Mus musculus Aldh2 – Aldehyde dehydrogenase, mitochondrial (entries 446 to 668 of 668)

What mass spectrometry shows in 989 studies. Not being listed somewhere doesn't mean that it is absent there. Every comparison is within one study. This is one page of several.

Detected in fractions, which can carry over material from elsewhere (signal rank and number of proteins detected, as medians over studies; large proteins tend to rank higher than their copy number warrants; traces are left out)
  iKras PDAC cells, RNA-bound proteins (OOPS interface) | rank 320 of 2200 (1 study)
  retina, membranes | rank 450 of 4200 (1 study)
  striatum, synaptic mitochondria | rank 220 of 1000 (1 study)
  hippocampus, P2 membrane fraction | rank 380 of 2900 (1 study)
  skeletal muscle, integral membranes | rank 240 of 1100 (1 study)
  prefrontal cortex, synaptic membranes | rank 420 of 3100 (1 study)
  bone marrow-derived macrophages, extracellular vesicles | rank 230 of 830 (1 study)
  skeletal muscle, myofibrillar fraction | rank 260 of 1100 (1 study)
  inferior colliculus, synaptosome-enriched P2 fraction | rank 540 of 4700 (1 study)
  bone marrow-derived dendritic cells, phagosomes | rank 400 of 2300 (1 study)
  8661 pancreatic cancer cells, culture medium | rank 430 of 2600 (1 study)
  forebrain, integral membranes | rank 380 of 1900 (1 study)
  brain, synaptoneurosomes | rank 560 of 4300 (1 study)
  brain, membranes | rank 530 of 3700 (4 studies, 120 to 580)
  reprogrammed hepatocytes, culture medium | rank 360 of 1700 (1 study)
  M1 myeloid leukemia cells, cell surface | rank 280 of 990 (1 study)
  RAW264.7 cells, phagosomes | rank 470 of 2800 (1 study)
  hepatic stellate cells, cytosol | rank 500 of 3100 (1 study)
  embryonic stem cells, cell surface | rank 290 of 1000 (1 study)
  striatum, synaptic membranes | rank 480 of 2700 (2 studies, 320 to 640)
  cerebral cortex, synaptic membranes | rank 320 of 1100 (1 study)
  SCLC cells, extracellular vesicles | rank 460 of 2300 (1 study)
  E0771 LM2 cells, plasma membrane | rank 560 of 3300 (1 study)
  brain, synaptosomes | rank 430 of 1800 (1 study)
  bone marrow-derived macrophages, culture medium | rank 360 of 1200 (1 study)
  hippocampus, synaptic membranes | rank 580 of 2900 (1 study)
  testis, 80S ribosomes | rank 400 of 1400 (1 study)
  lung, extracellular vesicles | rank 560 of 2600 (1 study)
  MH-S cells, extracellular vesicles | rank 720 of 4300 (1 study)
  9091 pancreatic cancer cells, culture medium | rank 580 of 2700 (1 study)
  primary hepatocytes, culture medium | rank 620 of 2900 (1 study)
  pluripotent stem cells, chromatin | rank 880 of 5600 (1 study)
  cortical neurons, membranes | rank 520 of 1900 (1 study)
  cerebellum, synaptic membranes | rank 680 of 3000 (1 study)
  epiblast stem cells, chromatin | rank 820 of 4000 (1 study)
  embryonic stem cells, nuclear extract | rank 770 of 3200 (2 studies, 550 to 980)
  hippocampus, cytosol | rank 1200 of 7800 (1 study)
  brain, extracellular vesicles | rank 630 of 2100 (1 study)
  embryonic stem cells, mitotic chromosomes | rank 780 of 3100 (1 study)
  brain and spinal cord, myelin | rank 940 of 4400 (1 study)
  C2C12 cells, nucleus | rank 1100 of 5800 (1 study)
  cortical neuron soma, soma | rank 1100 of 5800 (1 study)
  mesothelial cells, cytosol | rank 980 of 4200 (1 study)
  embryonic stem cells, nucleus | rank 1200 of 5400 (2 studies, 360 to 1900)
  pancreatic cancer cells, culture medium | rank 830 of 2800 (1 study)
  spinal cord, insoluble fraction | rank 980 of 3800 (1 study)
  brain endothelial cells, extracellular vesicles | rank 1200 of 4900 (1 study)
  cerebral cortex, cytosol | rank 1500 of 8200 (1 study)
  early differentiated embryonic stem cells, chromatin | rank 1200 of 4200 (1 study)
  bone marrow, cytoplasm | rank 1700 of 7300 (1 study)
  embryonic stem cells, chromatin | rank 1700 of 6100 (2 studies, 1300 to 2200)

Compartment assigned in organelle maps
  mitochondrion | cortical neurons, kidney, liver, tibialis anterior muscle, E14TG2a cells, RAW264.7 cells

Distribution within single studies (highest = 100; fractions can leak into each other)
  liver mitochondria 100, kidney mitochondria 31, brown adipose tissue mitochondria 21, heart mitochondria 12
  1-cell embryo 100, metaphase II oocytes 94, germinal vesicle oocytes 76, 8-cell embryo 73, down to blastocyst 33
  mesangial cells 100, glomerular endothelial cells 16, podocytes 10
  liver 100, lung 66, kidney 53, heart 42, down to cerebellum 28
  liver 100, kidney 47, brain 20
  lung 100, kidney 73, spleen 9, thymus 2
  MII oocytes 100, 4-cell embryo 99, late 2-cell embryo 98, late 1-cell embryo 93, down to blastocyst 22
  cultured microglia 100, BV-2 cells 74, microglia 19
  liver 100, kidney 34, brain 11
  liver 100, gonadal adipose tissue 93, subcutaneous white adipose tissue 90, lung 68, down to brain 12
  sciatic nerve 100, dorsal root ganglion 67, paw skin 55, dorsal spinal cord 45
  fractions of 4T1 cells: motile vesicles 100, blebbisomes 99, 2800 g pellet 41, large extracellular vesicles 16, down to small extracellular vesicles 1

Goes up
  trametinib plus nintedanib (3 days) vs untreated — secreted proteins in concentrated culture supernatant of mouse 9091 pancreatic cancer cells — 1.6× (n=3)
  trametinib plus nintedanib (7 days) vs untreated — secreted proteins in concentrated culture supernatant of mouse 9091 pancreatic cancer cells — 2.8× (n=3)
  Cmtr1 conditional knockout vs control — naive CD4 T cells from mouse lymph nodes, FACS sorted and activated for 20 h on plate-bound anti-CD3 and anti-CD28 — 1.3× (n=4)
  rapamycin vs no rapamycin, both with anti-IgM + anti-CD40 + IL-4 — primary B cells from mouse lymph nodes, activated in culture — 1.7× (n=3)
  MYCi361 vs untreated, both activated — primary B cells from mouse lymph nodes — 1.8× (n=3)
  voluntary wheel running vs sedentary, female mice at ZT16 — biceps femoris muscle of young mice — 1.6× (n=3)
  L-carnitine vs none, both under mTOR inhibitor for 2 days — single pre-implantation mouse embryos — 2.3× (n=5)
  L-carnitine vs none, both under mTOR inhibitor for 5 days — single pre-implantation mouse embryos — 2.2× (n=4)
  FOXO inhibitor vs none, both under mTOR inhibitor for 2 days — single pre-implantation mouse embryos — 2.6× (n=5)
  FOXO inhibitor vs none, both under mTOR inhibitor for 5 days — single pre-implantation mouse embryos — 4.2× (n=4); this study has 2 more such comparisons
  Beng50 vs untreated, wild-type cells — cultured mouse cells with wild-type ZNG1 — 1.7× (n=4)
  CYLD-deficient vs wild-type, day 3 of reprogramming — mouse embryonic fibroblasts and early iPSC colonies during reprogramming with Yamanaka factors — 1.9× (n=3)
  CYLD-deficient vs wild-type, day 4 of reprogramming — mouse embryonic fibroblasts and early iPSC colonies during reprogramming with Yamanaka factors — 1.6× (n=3)
  Lonp1 siRNA knockdown (48 h) vs non-targeting siRNA — immortalized mouse embryonic fibroblasts — 1.7× (n=3)
  catalytic-mutant LSD1 (A540E/K662A) rescue vs Lsd1 knockout — mouse CCE embryonic stem cells — 1.3× (n=4)
  50 nM rapamycin (40 h) vs DMSO in control cells — mouse EPP2 pancreatic cancer cells with doxycycline-induced Cas9 — 1.7× (n=5)
  50 nM rapamycin (40 h) vs DMSO in Ctu1 knockout cells — mouse EPP2 pancreatic cancer cells with doxycycline-induced Cas9 — 2× (n=5)
  50 nM rapamycin (40 h) vs DMSO in Elp3 knockout cells — mouse EPP2 pancreatic cancer cells with doxycycline-induced Cas9 — 1.7× (n=5)
  voluntary wheel running vs sedentary, male mice at ZT4 — gastrocnemius muscle of young mice — 1.6× (n=3)
  COX10 knockout vs wild type — gastrocnemius muscle of adult male mice — 1.8× (n=3)
  day 4 neutrophils vs day 0 progenitors, control cells — neutrophils differentiated from mouse Hoxb8 cells for 4 days vs mouse Hoxb8 cell-derived progenitors, before differentiation — 3.8× (n=3)
  alcohol-containing diet vs pair-fed control diet — laser-microdissected crypts of the ileum of adult C57BL mice — 1.7× (n=7)
  differentiated enterocyte-like state (Wnt inhibition with IWP-2) vs crypt-like state (Wnt stimulation with CHIR99021) — mini-gut organoids grown from mouse Lgr5+ intestinal stem cells in Matrigel — 2.1× (n=3)
  differentiated (Wnt inhibition, IWP-2) vs crypt-like (Wnt stimulation, CHIR99021) — mini-gut organoids grown in Matrigel from mouse Lgr5+ intestinal stem cells — 2.1× (n=3)
  4 weeks vs 1 week of age — kidney of C57BL/6J mice — 3.2× (n=10)
  NPLC0393 vs no NPLC0393, both with CCl4 — liver of male C57BL/6 mice — 1.4× (n=3)
  4 weeks vs 1 week of age — liver of C57BL/6J mice — 3.2× (n=10)
  p62 T352A knock-in vs p62 wild type, both with hepatocyte Atg7 knockout — cytoplasmic fraction of livers from 3-month-old C57BL/6 mice — 1.8×
  APP NL-G-F knock-in vs wild type, 12 months old — CD11b-positive microglia isolated from cerebrum of mice — 1.7× (n=3)
  Mettl9 knockout vs wild type — neural stem cells differentiated in culture from mouse E14 embryonic stem cells — 2.4× (n=3)
  postnatal day 5 vs day 2 — oocytes isolated from mouse ovaries — 6.5× (n=6)
  postnatal day 15 vs day 10 — oocytes isolated from mouse ovaries — 1.9× (n=6)
  beta-cell Vps41 knockout vs floxed control — pancreatic islets of female mice — 1.9× (n=3)
  overfeeding-induced obesity vs ad libitum obesity — conditioned medium from ex vivo cultured perigonadal adipose tissue of adult male C57BL/6J mice — 1.7× (n=5)
  24 h 2D culture of primary hepatocytes vs whole liver — primary hepatocytes isolated from liver of adult male C57BL/6NTac mice and 2D-cultured vs liver of adult male C57BL/6NTac mice — 2.1× (n=8)
  rd10 retinal degeneration vs wild type — retinas of young adult C57BL/6J mice raised in the dark until P28 then in cyclic light — 2× (n=6)
  round spermatids vs late diplotene spermatocytes — sorted male germ cells from mouse testis — 3.9× (n=3)
  early diplotene vs late pachytene spermatocytes — sorted male germ cells from mouse testis — 2.2× (n=3)
  cold (5 °C) vs thermoneutral (30 °C), 3 weeks — subcutaneous white adipose tissue of male C57BL/6J mice — 1.7× (n=5)
  corneal abrasion (18 h) vs basal, in Pax6+/+ mice — tears of adult female mice — 1.6× (n=5)
  NHWD870 (4 mg/kg, 3 weeks) vs untreated — testis of six-week-old male C57 mice — 1.4× (n=3)
  HDAC1 knockout vs wild type, under classical Th2 polarisation — in vitro polarised CD4+ T cells from spleen and lymph nodes of mice — 1.3× (n=4)
  HDAC1 knockout vs wild type, under pathogenic Th2 polarisation — in vitro polarised CD4+ T cells from spleen and lymph nodes of mice — 1.5× (n=3)

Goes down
  low-quality vs standard-quality feeder layer, medium at 16 h — conditioned medium of lethally irradiated mouse 3T3-J2 fibroblast feeder cells — quantified only in SQ 16 h (n=3)
  Lactobacillus reuteri lysate vs untreated, day 8 of differentiation — 3T3-L1 adipocytes differentiated in culture — 1.5× (n=4)
  LPS + IL-4 stimulation vs naive — primary B cells from mouse lymph nodes, activated in culture — 2.7× (n=3)
  activated vs naive — primary B cells from mouse lymph nodes — 3.1× (n=3)
  LPS and IL-4 (24 h) vs naive — CD19+ B cells sorted from lymph nodes of adult C57BL/6 mice — 2.5× (n=3)
  TLR9 ligand added vs none, in wild-type B cells stimulated with anti-IgM and anti-CD40 — splenic CD23+ B cells from mice, purified and stimulated in vitro — 1.4× (n=4)
  anti-CD40 (40 h) vs naive — B cells purified from lymph nodes of adult C57BL/6 mice — 1.6× (n=3)
  anti-CD40 + IL-4 (40 h) vs naive — B cells purified from lymph nodes of adult C57BL/6 mice — 4.5× (n=3)
  anti-IgM (40 h) vs naive — B cells purified from lymph nodes of adult C57BL/6 mice — 2.3× (n=3)
  anti-IgM + anti-CD40 (40 h) vs naive — B cells purified from lymph nodes of adult C57BL/6 mice — 2.8× (n=3); this study has 2 more such comparisons
  blastocyst vs full-grown oocyte — blastocysts from C57BL/6J female x PWK/PhJ male mice, cultured in vitro from 8-cell embryos vs full-grown oocytes of C57BL/6J female mice — 5.1× (n=2)
  5 days after Trypanosoma brucei brucei infection vs before infection, in haptoglobin-knockout mice — blood plasma of haptoglobin-knockout mice — 3.7× (n=4)
  Compound 27 Elovl1 inhibitor (5 days) vs vehicle — cytoplasmic fraction of bone marrow cells from INR leukemic mice co-cultured with bone marrow endothelial cells — 2.8× (n=3)
  Compound 27 Elovl1 inhibitor (7 days) vs vehicle — membrane fraction of bone marrow cells from INR leukemic mice co-cultured with bone marrow endothelial cells — 1.8× (n=3)
  PGN4.9 nanoadjuvant vs no nanoadjuvant, in IL-4-polarised macrophages — bone marrow-derived macrophages from C57BL/6 mice differentiated in culture with M-CSF — 1.7× (n=3)
  leukemia with heterozygous mutant IL7R vs control pro/pre-B cells — sorted CD45-intermediate B220-intermediate IgM-negative pro- and pre-B cell precursors from bone marrow of mice — 1.6× (n=3)
  cold (6 °C) for 7 days vs thermoneutrality (30 °C) — crude mitochondrial fraction from brown adipose tissue of adult mice — 1.8× (n=3)
  high-fat diet vs normal chow diet — interscapular brown adipose tissue of mice — 1.3× (n=4)
  FOXK1 overexpression vs empty vector, both activated with CD3/CD28 for 24 h — primary CD4+ T cells from mice transduced with a Foxk1 vector vs primary CD4+ T cells from mice transduced with an empty vector — 2× (n=4)
  FOXK1 overexpression vs empty vector, both activated with CD3/CD28 for 48 h — primary CD4+ T cells from mice transduced with a Foxk1 vector vs primary CD4+ T cells from mice transduced with an empty vector — 1.9× (n=4)
  neonatal vs normal-hearing adult — cochleae of male BALB/c mice vs cochleae of adult male BALB/c mice — 2.5× (n=3)
  DSS-induced colitis vs healthy control — colon of adult C57BL/6 mice — 1.5× (n=2)
  DSS colitis vs untreated — FFPE colon tissue of mice — 2.3× (n=3)
  Citrobacter rodentium infection (14 days) vs uninfected, in Dhps floxed mice — isolated colonic epithelial cells of mice — 1.7× (n=4)
  Citrobacter rodentium infection (14 days) vs uninfected, in epithelial Dhps-deleted mice — isolated colonic epithelial cells of mice — 1.7× (n=3)
  wild-type C. rodentium-attached cells (6 dpi) vs uninfected — EpCAM+ colonic epithelial cells sorted from distal colon of C57BL/6 mice — 1.8× (n=3)
  CRM12 C. rodentium-attached cells (6 dpi) vs uninfected — EpCAM+ colonic epithelial cells sorted from distal colon of C57BL/6 mice — 1.7× (n=3)
  72 h of epiblast-like cell induction vs untreated — mouse embryonic stem cells (E14TG2a) differentiated towards epiblast-like cells — 1.6× (n=4)
  Lsd1 knockout vs wild type — mouse CCE embryonic stem cells — 1.4× (n=4)
  Bud23 knockout (Mck-Cre) vs Cre-negative littermate control — hearts of 26-day-old Bud23 fl/fl mice — 1.6× (n=3)
  Ssbp1 knockout vs control — ultrapure mitochondria isolated from hearts of 17-week-old mice — 1.7× (n=5)
  cardiac-specific Cox10 knockout vs wild type — heart of young mice — 1.5× (n=5)
  Tfam knockout vs control — Percoll-purified mitochondria from hearts of mice — 1.9× (n=2)
  Mterf4 knockout vs control — Percoll-purified mitochondria from hearts of mice — 2× (n=4)
  Lrpprc knockout vs control — Percoll-purified mitochondria from hearts of mice — 2.1× (n=3)
  Rbm20 P635L knock-in vs wild type — NP-40 soluble fraction of left ventricles of 14-17 week old mice — 1.4× (n=6)
  Pam3CSK4 priming then transfected lipid IVa vs untreated — immortalized bone-marrow-derived macrophages from mice — 2.4× (n=3)
  LPS (6 h) vs untreated — immortalized mouse macrophages (wild type) — 1.7× (n=3)
  LPS (24 h) vs untreated — immortalized mouse macrophages (wild type) — 1.9× (n=3)
  LPS (6 h) vs untreated, in MARCKS knockout cells — immortalized mouse macrophages with CRISPR MARCKS knockout — 1.8× (n=3)
  LPS (24 h) vs untreated, in MARCKS knockout cells — immortalized mouse macrophages with CRISPR MARCKS knockout — 2.1× (n=3)
  wild-type Citrobacter rodentium infection vs uninfected — intestinal epithelial cells isolated from the colon of mice — 2.3× (n=2)
  unilateral ureteral obstruction vs sham operation — kidney of adult mice — 2.2× (n=5)
  AML1-ETO-driven vs MLL-AF9-driven leukemia — leukemia stem cell-enriched GFP+Kit+ bone marrow cells from mice transplanted with LSK cells transduced with an oncogene — 1.8× (n=4)
  Apc/Smad4 intestinal cancer cachexia vs wild-type littermates, males — liver of C57BL/6N-background mice — 1.3× (n=2)
  CDAHFD vs regular chow — liver of mice — 1.5× (n=6)
  MYC-driven hepatocellular carcinoma (MYC on) vs normal liver (MYC off) — liver of LAP-tTA/tetO-MYC mice — 13× (n=9)
  hepatocyte-specific Atg7 knockout vs control — cytoplasmic fraction of livers from 3-month-old C57BL/6 mice — 1.8×
  bleomycin-induced fibrosis at day 28 vs healthy day 0 — lung tissue of mice — 1.6× (n=4)
  bleomycin (21 days) vs PBS, in wild type — lung of adult C57BL/6J mice — 1.6× (n=3)
  MARCH1 overexpression vs control vector — cell-surface proteins captured from mouse M1 myeloid leukemia cells — 1.6× (n=5)
  IL-4 vs untreated — cultured primary mouse mast cells — 2.1× (n=4)
  IgE and IL-4 vs untreated — cultured primary mouse mast cells — 2.4× (n=4)
  IL-4 and IL-33 vs untreated — cultured primary mouse mast cells — 1.6× (n=4)
  4F mini-oocytes (day 21) vs in vivo fully grown oocytes — oocyte-like cells (mini-oocytes) induced in culture from mouse embryonic stem cells vs fully grown oocytes collected from ovaries of mice — 2.9× (n=3)
  8F mini-oocytes (day 21) vs in vivo fully grown oocytes — oocyte-like cells (mini-oocytes) induced in culture from mouse embryonic stem cells vs fully grown oocytes collected from ovaries of mice — 3.3× (n=3)
  24 h activation with anti-CD3/CD28 vs resting, young mice — naive CD4+ T cells purified from spleens of mice — 1.8× (n=3)
  valinomycin vs vehicle — mouse NIH-3T3 fibroblasts — 5.7× (n=3)
  hormone pellet (8 weeks) vs untreated — prostate tissue of mice — 1.5× (n=7)
  Mycobacterium abscessus infection vs uninfected — microvesicles isolated from culture medium of mouse RAW 264.7 macrophages — 1.6× (n=3)
  Pkp2 conditional knockout vs control — right ventricle of mice — 1.4× (n=5)
  high-fat diet, L-NAME and chronic hypoxia vs standard chow diet — right ventricle of adult mice — 1.5× (n=4)
  high-fat diet vs control diet — subcutaneous white adipose tissue of adult male C57BL/6 mice — 1.6× (n=6)
  smooth muscle-specific LRP1 knockout vs wild type — superior mesenteric artery of 14-week-old mice — 1.7× (n=4)
  high-fat diet vs control diet — visceral white adipose tissue of adult male C57BL/6 mice — 2.1× (n=6)
  high-fat diet in low responders vs control diet — visceral white adipose tissue of adult male C57BL/6 mice — 1.7× (n=6)

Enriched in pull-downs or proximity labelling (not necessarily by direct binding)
  Twinkle-APEX2 vs empty vector — APEX2 proximity-labelling streptavidin pull-downs from mouse C2C12 myoblasts — quantified only in Twinkle-APEX2 (n=3)
  Twinkle-K320E-APEX2 vs empty vector — APEX2 proximity-labelling streptavidin pull-downs from mouse C2C12 myoblasts — quantified only in K320E-APEX2 (n=3)
  light irradiation (50 mA) vs 0 mA — biotin-labeled proteins enriched from mouse cerebellum after in vivo photo-proximity labeling with GRID2 nanobody Nb381-DBF and labeling reagent 2 — 2× (n=2)
  ATG7(1) pull-down vs empty vector pull-down — anti-FLAG pull-downs from Atg7 knockout mouse embryonic fibroblasts — 2.4× (n=3)
  photocatalyst CAT-S labeling vs no-catalyst control — streptavidin pull-downs of mitochondrial proximity-labeled proteins from dissociated kidney cells of healthy C57BL/6 mice — 2.4× (n=3)
  APEX2-CCNF biotinylation with biotin-phenol vs without biotin-phenol — streptavidin pull-downs from mouse N2a cells stably expressing myc-APEX2-CCNF — 3.2× (n=3)
  HA-FLAG-CCNF pull-down vs HA-FLAG-TBC1D7 pull-down — anti-HA pull-downs from mouse N2a cells stably expressing HA-FLAG-tagged proteins — 2.1× (n=3)
  CHD1 antibody pull-down vs IgG control pull-down — anti-CHD1 pull-downs of crosslinked chromatin from mouse prostate adenocarcinoma epithelial cells vs anti-IgG pull-downs of crosslinked chromatin from mouse prostate adenocarcinoma epithelial cells — 2.2× (n=2)
  SSBP1 antibody vs PABPC1 antibody — antibody-guided proximity-labeling pull-downs from mouse RAW264.7 macrophage cells — 3.6× (n=3)
  TurboID-TTP pull-down vs TurboID alone, both after LPS for 4 h — streptavidin pull-downs of biotinylated proteins from mouse RAW264.7 macrophage cells expressing TurboID — 2.1× (n=3)
  TurboID-TTP pull-down vs TurboID alone, both after epoxomicin for 4 h — streptavidin pull-downs of biotinylated proteins from mouse RAW264.7 macrophage cells expressing TurboID — 3.2× (n=3)
  B2 SINE 5' fragment RNA pull-down vs biotin-only pull-down — sciatic nerve axoplasm of mice, pulled down with biotinylated RNA — 3.2× (n=3)
  B2 SINE 3' fragment RNA pull-down vs biotin-only pull-down — sciatic nerve axoplasm of mice, pulled down with biotinylated RNA — 2.7× (n=3)

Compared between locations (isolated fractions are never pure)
  big EVs vs small EVs — Mus musculus 4T1 cells — quantified only in big EVs (n=3)
  MoVes vs small EVs — extracellular vesicles from mouse 4T1 breast cancer cells — 80× higher (n=3)
  MoVes vs large EVs — extracellular vesicles from mouse 4T1 breast cancer cells — 5.4× higher (n=3)
  MDVs vs parental mitochondria, PINK1 wild-type — Mus musculus brain — 6.1× lower (n=3)
  MDVs vs parental mitochondria, PINK1 knockout — Mus musculus brain — 4.4× lower (n=3)
  brain capillary fraction vs whole brain lysate — Mus musculus — 1.8× higher (n=4)
  isolated brain endothelial cells vs full brain tissue — Mus musculus — 4.3× higher (n=4)
  tuft cells vs secretory progenitors and deep crypt secretory cells — Mus musculus — 3.3× higher (n=3)
  GFP-positive interneurons vs GFP-negative cells, both from sham mice — Mus musculus — 4.2× lower (n=6)
  GFP-positive interneurons vs GFP-negative cells, both sham — Mus musculus — 2.3× lower (n=6)
  cTECs vs mTECs — Mus musculus — 1.5× lower (n=3)
  distal vs proximal colon epithelium — Mus musculus — 2× higher (n=4)
  BFP-positive vs reporter-negative cells — FACS-sorted cells from mouse embryonic stem cell-derived gastruloids — 2.5× higher (n=3)
  GFP-positive vs reporter-negative cells — FACS-sorted cells from mouse embryonic stem cell-derived gastruloids — 1.7× higher (n=3)
  RFP-positive vs reporter-negative cells — FACS-sorted cells from mouse embryonic stem cell-derived gastruloids — 2.1× higher (n=3)
  heart vs brown adipose tissue — Mus musculus mitochondria — 1.6× lower (n=5)
  heart vs skeletal muscle mitochondria, fed — Mus musculus mitochondria — 1.5× higher (n=5)
  crypt region (Paneth cell-enriched) vs smooth muscle — laser-capture microdissected regions of mouse small intestine — 2.4× lower (n=3)
  kidney vs liver — Mus musculus mitochondria — 2.8× lower (n=5)
  kidney vs brain — Mus musculus — 2.3× higher (n=2)
  kidney vs brain — Mus musculus — 3× higher (n=2)
  kidney vs liver, ZT4 — Mus musculus nuclear extract — 5.3× lower (n=3)
  kidney vs liver, ZT7 — Mus musculus nuclear extract — 2.4× lower (n=3)
  kidney vs liver, ZT10 — Mus musculus nuclear extract — 5.1× lower (n=3)
  liver vs heart — Mus musculus mitochondria — 8.3× higher (n=5)
  liver vs kidney — Mus musculus — 1.9× higher (n=4)
  liver vs brain — Mus musculus — 5× higher (n=2)
  pericentric heterochromatin vs whole nuclei, liver — Mus musculus liver — 180× lower (n=3)
  liver vs brain — Mus musculus — 8.9× higher (n=2)
  lung vs liver, ZT10 — Mus musculus nuclear extract — 3.2× lower (n=3)
  mesangial cells vs endothelial cells — Mus musculus — 6.5× higher (n=5)
  podocytes vs endothelial cells — Mus musculus — 1.6× lower (n=5)
  TIS vs parental cell lysate — Mus musculus T-cell blasts — 2.4× lower (n=3)
  exosomes vs parental cell lysate — Mus musculus T-cell blasts — 3.4× lower (n=3)
  CD8+ vs CD4+ T-cell blast lysate — Mus musculus T-cell blasts — 3.2× lower (n=3)
  thymus vs spleen — Mus musculus — 4.5× lower (n=3)

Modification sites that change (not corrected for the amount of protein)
  Y444 phosphotyrosine (P47738): Fgfr2 lacking exon 18 vs full-length Fgfr2 — mouse NMuMG mammary epithelial cells stably expressing the indicated construct — 1.8× higher (n=3)